Thrombospondin-3b (thbs3b) in Danio rerio

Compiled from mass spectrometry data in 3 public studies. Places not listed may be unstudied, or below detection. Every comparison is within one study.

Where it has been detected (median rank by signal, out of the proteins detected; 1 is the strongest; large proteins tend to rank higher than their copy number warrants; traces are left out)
larval trunk	no. 2600 of 5700 (1 study)
larva	no. 3300 of 6000 (1 study)
embryo	no. 3900 of 7700 (1 study)